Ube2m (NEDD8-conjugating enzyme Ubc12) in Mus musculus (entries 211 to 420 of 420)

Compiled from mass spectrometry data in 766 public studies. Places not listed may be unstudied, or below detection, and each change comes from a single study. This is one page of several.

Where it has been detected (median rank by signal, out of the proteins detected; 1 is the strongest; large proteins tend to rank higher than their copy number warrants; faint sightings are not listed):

- visceral adipose tissue — #1500 of 6300 (2 studies, 1400 to 1500)
- pericytes — #1300 of 5000 (1 study)
- dentate gyrus granule cell layer — #1100 of 3700 (1 study)
- activated B cells — #1600 of 7800 (2 studies, 1400 to 1900)
- bone marrow neutrophils — #1200 of 4000 (3 studies, 1100 to 1300)
- NCU10K cells — #1100 of 3600 (1 study)
- bone marrow-derived macrophages (Mus musculus with Mycobacterium avium) — #860 of 2100 (1 study)
- primary myoblasts — #1300 of 5000 (2 studies, 1100 to 1600)
- iKras PDAC cells — #1300 of 5100 (1 study)
- Pfa1 embryonic fibroblasts — #810 of 1900 (1 study)
- cortico-hippocampal neurons — #1200 of 3800 (1 study)
- sperm — #1200 of 4200 (3 studies, 1100 to 2100)
- NSC-34 cells — #1500 of 6300 (1 study)
- cortical projection neurons — #720 of 1400 (1 study)
- glomerulus — #1200 of 4200 (5 studies, 600 to 1500)
- activated splenocytes — #1400 of 5000 (1 study)
- cortex — #1100 of 3400 (4 studies, 600 to 1300)
- granulosa cells — #1100 of 3200 (1 study)
- lineage-negative bone marrow cells — #1200 of 4000 (1 study)
- cardiomyocytes — #1200 of 3900 (2 studies, 760 to 1700)
- reprogrammed hepatocytes — #1200 of 3800 (1 study)
- alveolar macrophages — #1200 of 4000 (1 study)
- sublingual gland — #1200 of 3900 (1 study)
- activated T cells — #930 of 2300 (1 study)
- fibroblasts — #1600 of 6400 (2 studies, 1400 to 1700)
- cortical thymic epithelial cells — #1100 of 2900 (1 study)
- lung — #1500 of 5700 (19 studies, middle half 1200 to 1800)
- motor cortex — #900 of 2100 (1 study)
- mIMCD-3 cells — #1400 of 5100 (2 studies, 710 to 2100)
- intestinal epithelial cells — #1700 of 7300 (1 study)
- forebrain excitatory neurons — #1400 of 4700 (1 study)
- RAW264.7 cells (Mus musculus with Streptococcus suis) — #1100 of 2800 (1 study)
- Th2 cells — #1700 of 7200 (2 studies, 1400 to 2000)
- aorta — #1300 of 4400 (3 studies, 1100 to 1900)
- brown adipose tissue — #1300 of 4300 (11 studies, middle half 1100 to 1600)
- forebrain — #1400 of 4700 (2 studies, 940 to 1900)
- alveolar type 2 cells — #1300 of 3700 (1 study)
- colon — #1200 of 3300 (12 studies, middle half 920 to 1700)
- skin — #1100 of 2600 (4 studies, 930 to 1400)
- type II pneumocytes — #840 of 1600 (1 study)
- dorsal root ganglion — #1900 of 7900 (3 studies, 1200 to 2000)
- colon epithelium (Mus musculus with Citrobacter rodentium) — #1700 of 6300 (1 study)
- lung neutrophils — #1400 of 4000 (2 studies, 1200 to 1500)
- calvaria — #1500 of 4600 (1 study)
- cortical astrocytes — #1800 of 6500 (1 study)
- bone marrow-derived dendritic cells — #1200 of 2900 (2 studies, 1000 to 1300)
- induced regulatory T cells — #1400 of 3800 (1 study)
- bone marrow monocytes — #1400 of 4100 (1 study)
- MIN6 cells — #1700 of 5600 (2 studies, 1400 to 2000)
- Th17 cells — #1500 of 4600 (2 studies, 880 to 2200)
- small intestine epithelium — #1500 of 4200 (2 studies, 1400 to 1500)
- forepaw — #1300 of 3500 (1 study)
- splenic CD4+ T cells — #950 of 1700 (1 study)
- brain endothelial cells — #1500 of 4300 (5 studies, 1400 to 1900)
- spermatocytes — #2000 of 7000 (1 study)
- gastric epithelial cells — #1600 of 4400 (1 study)
- liver — #1700 of 5200 (71 studies, middle half 1400 to 2000)
- cecum — #1600 of 4200 (1 study)
- blood plasma — #1200 of 2400 (1 study)
- bone marrow-derived dendritic cells (Mus musculus with Murine coronavirus) — #1200 of 2600 (1 study)
- kidney cortex — #1000 of 1800 (1 study)
- gastruloids — #1700 of 5000 (1 study)
- Purkinje cells — #1300 of 2600 (1 study)
- primary hepatocytes — #1700 of 4900 (2 studies, 1500 to 1900)
- aortic root — #1200 of 2400 (1 study)
- cortical GFP-negative cells — #1600 of 3900 (2 studies, 1300 to 1800)
- triceps brachii muscle — #1100 of 2000 (1 study)
- Pfa1 cells — #1600 of 4100 (1 study)
- abscess interface (Mus musculus with Staphylococcus aureus) — #1200 of 2200 (1 study)
- distal colon — #2000 of 6000 (1 study)
- cecal contents (microbial community with Mus musculus) — #1100 of 1800 (1 study)
- colon (Mus musculus with Citrobacter rodentium) — #1800 of 4700 (1 study)
- T-cell blasts — #1600 of 4100 (1 study)
- back skin — #1600 of 3600 (1 study)
- cerebrospinal fluid — #1400 of 2800 (1 study)
- nucleus pulposus — #1700 of 4300 (1 study)
- intestinal organoids — #1800 of 4600 (3 studies, 1200 to 2500)
- kidney medullary cells — #1700 of 4200 (1 study)
- caudate putamen — #1000 of 1500 (1 study)
- N9 microglia — #2100 of 6300 (1 study)
- ventral mesencephalon — #1000 of 1500 (1 study)
- proximal colon — #2100 of 5900 (1 study)
- colon epithelial cells — #1900 of 4700 (5 studies, 850 to 2500)
- heart infarct border zone — #1500 of 2900 (1 study)
- ileum — #2100 of 6100 (1 study)
- lung tumor-derived cells — #1200 of 2000 (1 study)
- naive CD8+ T cells — #1900 of 4700 (2 studies, 1800 to 2000)
- TtT/GF cells — #1200 of 2000 (1 study)
- spermatogonia — #2200 of 5900 (2 studies, 1600 to 2900)
- synovial fluid — #1300 of 2000 (1 study)
- osteoclasts — #1800 of 3400 (1 study)
- muscle-tendon junction — #1800 of 3400 (1 study)
- cortical neurons (Mus musculus with West Nile virus) — #2100 of 4800 (1 study)
- saliva — #1600 of 2700 (1 study)
- cardiac endothelial cells — #1400 of 2100 (1 study)
- muscle satellite cells — #1600 of 2700 (1 study)
- superior mesenteric artery — #1600 of 2400 (1 study)
- glomerular endothelial cells — #2100 of 4000 (1 study)
- hepatocytes — #2500 of 5300 (4 studies, 1400 to 3600)
- mesangial cells — #2100 of 3500 (1 study)
- Y1 cells — #2100 of 3400 (1 study)
- ML-1 cells — #3300 of 7000 (1 study)
- liver endothelial cells — #2800 of 4100 (1 study)

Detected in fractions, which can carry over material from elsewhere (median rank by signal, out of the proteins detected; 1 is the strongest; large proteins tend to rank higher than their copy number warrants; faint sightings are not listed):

- cortical neuron neurites, neurites — #310 of 4500 (1 study)
- stem cells, chromatin — #400 of 4300 (1 study)
- hippocampus, cytosol — #530 of 7800 (1 study)
- cerebral cortex, cytosol — #570 of 8200 (1 study)
- mesothelial cells, cytosol — #490 of 4200 (1 study)
- cortical neuron soma, soma — #590 of 5800 (1 study)
- brain, membranes — #260 of 1100 (1 study)
- C2C12 cells, cytoplasm — #660 of 6900 (1 study)
- cancer-associated fibroblasts, culture medium — #470 of 3400 (1 study)
- bone marrow neutrophils, neutrophil extracellular traps (Mus musculus with SFTS virus) — #530 of 4200 (1 study)
- RAW264.7 cells, phagosomes — #440 of 2800 (1 study)
- brain endothelial cells, extracellular vesicles — #600 of 4900 (1 study)
- bone marrow neutrophils, neutrophil extracellular traps — #580 of 4600 (1 study)
- bone marrow, cytoplasm — #800 of 7300 (1 study)
- hepatic stellate cells, cytosol — #540 of 3100 (1 study)
- MH-S cells, extracellular vesicles — #660 of 4300 (1 study)
- E0771 LM2 cells, plasma membrane — #610 of 3300 (1 study)
- skeletal muscle, soluble fraction — #630 of 3100 (1 study)
- cerebral cortex, synaptosomes — #1100 of 8100 (1 study)
- cerebral cortex, synaptoneurosomes — #1100 of 8600 (1 study)
- iKras PDAC cells, OOPS organic phase — #620 of 2600 (1 study)
- embryonic fibroblasts, cytoplasm — #540 of 2000 (1 study)
- small intestinal epithelial cells, cytosol — #880 of 4900 (1 study)
- brain microvessels, microvascular fragments — #1200 of 9100 (1 study)
- hippocampus, synaptosomes — #1000 of 6600 (2 studies, 820 to 1200)
- liver, extracellular matrix — #680 of 2800 (1 study)
- brain, synaptoneurosomes — #850 of 4300 (1 study)
- gonadal white adipocytes, culture medium — #1100 of 6900 (1 study)
- brain, extracellular vesicles — #850 of 3700 (1 study)
- retina outer nuclear layer, outer nuclear layer — #790 of 3200 (1 study)
- embryonic stem cells, chromatin — #910 of 3500 (3 studies, 730 to 940)
- astrocytes, culture medium — #930 of 3400 (1 study)
- mesothelial cells, membranes — #1200 of 6000 (1 study)
- T-cell blasts, T-cell immunological synaptosomes — #940 of 3300 (1 study)
- striatum, synaptosomes — #1500 of 7800 (1 study)
- T-cell blasts, exosomes — #990 of 3500 (1 study)
- epiblast stem cells, chromatin — #1100 of 4000 (1 study)
- inferior colliculus, synaptosome-enriched P2 fraction — #1200 of 4700 (1 study)
- early differentiated embryonic stem cells, chromatin — #1100 of 4200 (1 study)
- liver, cytoplasm — #1500 of 6600 (1 study)
- retina, membranes — #1200 of 4200 (1 study)
- heart left ventricle, soluble fraction — #1400 of 5500 (1 study)
- bone marrow, membranes — #1900 of 8500 (1 study)
- kidney, nuclear extract — #1900 of 7200 (1 study)
- lung, nuclear extract — #2100 of 7400 (1 study)

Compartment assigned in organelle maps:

- cytosol — kidney, tibialis anterior muscle, E14TG2a cells, RAW264.7 cells

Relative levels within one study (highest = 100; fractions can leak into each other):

- brain 100, kidney 52, liver 50
- thymus 100, spleen 47, lung 17, kidney 4
- small intestine 100, brain 98, skeletal muscle 87, heart 77, down to liver 41
- dorsal spinal cord 100, sciatic nerve 78, dorsal root ganglion 49, paw skin 27
- fractions of neural stem cells: cytosol 100, whole 72, nucleus 16
- fractions of 4T1 cells: large extracellular vesicles 100, small extracellular vesicles 94, 2800 g pellet 73, blebbisomes 64, down to motile vesicles 30

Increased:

- hearts of 26-day-old Bud23 fl/fl mice | Bud23 knockout (Mck-Cre) vs Cre-negative littermate control | 1.6x (n=3)
- immortalized bone-marrow-derived macrophages from mice | Pam3CSK4 (100 ng/mL, 6 h) vs untreated | 2.2x (n=3)
- immortalized bone-marrow-derived macrophages from mice | transfected Kdo2-lipid A (1 ng/mL, 24 h) vs untreated | 1.6x (n=3)
- immortalized bone-marrow-derived macrophages from mice | Pam3CSK4 priming then transfected Kdo2-lipid A vs untreated | 2x (n=3)
- immortalized bone-marrow-derived macrophages from mice | Pam3CSK4 priming then transfected lipid IVa vs untreated | 1.7x (n=3)
- mouse macrophages in culture | Neisseria OMVs (50 µg/mL, 24 h) vs PBS | 1.7x (n=3)
- cultured primary mouse mast cells | IL-4 and IL-33 vs untreated | 1.8x (n=4)
- cultured primary mouse mast cells | IgE, IL-4 and IL-33 vs untreated | 2.1x (n=4)
- SILAC heavy-labelled mouse MIN6 insulinoma cells | obese-mouse adipocyte EVs (ultracentrifugation) vs vehicle | 1.7x (n=4)
- mouse NIH-3T3 fibroblasts | valinomycin with oleic acid vs valinomycin alone | 1.8x (n=3)
- sorted male germ cells from mouse testis | early pachytene vs zygotene spermatocytes | 1.5x (n=3)

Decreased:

- membrane fraction of bone marrow cells from INR leukemic mice co-cultured with bone marrow endothelial cells | Compound 27 Elovl1 inhibitor (7 days) vs vehicle | 1.9x (n=3)
- mouse embryonic fibroblasts and early iPSC colonies during reprogramming with Yamanaka factors | CYLD-deficient vs wild-type, day 3 of reprogramming | 1.7x (n=3)
- mouse embryonic fibroblasts and early iPSC colonies during reprogramming with Yamanaka factors | CYLD-deficient vs wild-type, day 4 of reprogramming | 2.2x (n=3)
- gastrocnemius muscle of adult male mice | COX10 knockout vs wild type | 1.6x (n=3)
- mouse embryonic fibroblast (MEF) cells | osmotic stress (sucrose 450 mosm/L, 24 h) vs control medium, both mock transfected | 1.9x (n=5)
- mouse embryonic fibroblast (MEF) cells | osmotic stress (sucrose 450 mosm/L, 24 h) vs control medium, both Bpgm knockdown | 1.7x (n=5)
- oocyte-like cells (mini-oocytes) induced in culture from mouse embryonic stem cells vs fully grown oocytes collected from ovaries of mice | 4F mini-oocytes (day 21) vs in vivo fully grown oocytes | 1.8x (n=3)
- oocyte-like cells (mini-oocytes) induced in culture from mouse embryonic stem cells vs fully grown oocytes collected from ovaries of mice | 8F mini-oocytes (day 21) vs in vivo fully grown oocytes | 1.7x (n=3)

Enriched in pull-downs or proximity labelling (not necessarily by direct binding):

- BiCAP GFP-trap pull-downs of FAM134B1-Venus fragment complexes from C2C12 myotubes | doxycycline-induced V2 complementation vs no doxycycline | 2.1x (n=4)
- BiCAP GFP-trap pull-downs of FAM134B1-Venus fragment complexes from C2C12 myotubes | FAM134B1/FAM134B2 complex pull-down vs uninduced control | 2.1x (n=4)
- streptavidin pull-downs from L3-L5 dorsal root ganglia of adult mice fed biotin water | Advillin-Cre TurboID vs Cre-negative control, both given biotin water | quantified only in TurboID neurons (n=8)
- anti-FLAG pull-downs from crosslinked chromatin of mouse embryonic stem cells | wild-type Morc3-3xFLAG rescue pull-down vs untagged control pull-down | quantified only in Morc3 wt rescue (n=3)
- ChIP pull-downs of crosslinked chromatin from mouse R1E embryonic stem cells | TRF2 ChIP vs IgG ChIP | 2.9x (n=4)
- acyl-biotin exchange pull-downs from immortalized mouse bone marrow-derived macrophages | hydroxylamine-treated vs no-hydroxylamine control, untreated cells | 4.8x (n=3)
- acyl-biotin exchange pull-downs from immortalized mouse bone marrow-derived macrophages | hydroxylamine-treated vs no-hydroxylamine control, LPS-stimulated cells | 5.5x (n=3)
- streptavidin pull-downs from striatum of adult mice with APEX2 expressed in dopaminergic neurons | APEX2 labeling vs APEX2-negative control | quantified only in Str APEX2 (n=4)
- anti-PP1γ immunoprecipitation from testis of adult C57BL/6 mice | PP1γ antibody pull-down vs IgG control | quantified only in PP1γ IP (n=3)

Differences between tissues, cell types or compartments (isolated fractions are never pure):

- extracellular vesicles from mouse 4T1 breast cancer cells | MoVes vs small EVs | 2.8x lower (n=3)
- extracellular vesicles from mouse 4T1 breast cancer cells | MoVes vs large EVs | 3.8x lower (n=3)
- Mus musculus | brain capillary fraction vs whole brain lysate | 3.5x lower (n=4)
- Mus musculus | isolated brain endothelial cells vs full brain tissue | 1.9x lower (n=4)
- Mus musculus | GFP-positive interneurons vs GFP-negative cells, both sham | 1.8x higher (n=6)
- Mus musculus | dorsal spinal cord vs dorsal root ganglia | 2.1x higher (n=6)
- fractions of E14 mouse embryonic stem cells | nuclear extract vs cytosolic fraction | 4.8x lower (n=2)
- Mus musculus | kidney vs brain | 1.9x lower (n=2)
- Mus musculus | kidney vs brain | 1.4x lower (n=2)
- Mus musculus nuclear extract | kidney vs liver, ZT4 | 1.8x higher (n=3)
- Mus musculus nuclear extract | kidney vs liver, ZT7 | 2.7x higher (n=3)
- Mus musculus | liver vs brain | 2x lower (n=2)
- Mus musculus | liver vs brain | 1.5x lower (n=2)
- mouse neural stem cells | nucleus vs whole cell input | 4.2x lower (n=4)
- mouse neural stem cells | nucleus vs cytosol | 5.9x lower (n=4)
- Mus musculus | podocytes vs endothelial cells | 1.5x higher (n=5)
- Mus musculus | epithelial cell-enriched fraction vs whole jejunum tissue | 1.5x lower (n=9)
- Mus musculus T-cell blasts | TIS vs parental cell lysate | 3.4x higher (n=3)
- Mus musculus T-cell blasts | exosomes vs parental cell lysate | 3.6x higher (n=3)
- Mus musculus T-cell blasts | TIS vs parental cell lysate | 2.8x higher (n=3)
- Mus musculus T-cell blasts | exosomes vs parental cell lysate | 1.9x higher (n=3)
- Mus musculus T-cell blasts | CD8+ vs CD4+ T-cell blast lysate | 1.7x higher (n=3)
- soleus muscle of mice, dissected into parts | tendon vs central muscle | quantified only in central muscle (n=4)
- soleus muscle of mice, dissected into parts | tendon vs muscle-tendon junction | quantified only in MTJ (n=4)
- Mus musculus | thymus vs spleen | 1.8x higher (n=3)

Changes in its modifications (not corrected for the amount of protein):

- S28 phosphorylation (P61082): cultured hippocampal neurons from mouse embryos (DIV21) | high KCl (56 mM, 5 min) vs low KCl (5.6 mM, 5 min) | 1.6x higher (n=4)
- S88 phosphorylation (F6YXS3): embryonic hearts of E13.5 mice | Dp1Tyb (three Dyrk1a copies) vs Dp1Tyb with Dyrk1a reduced to two copies | 1.7x higher (n=5)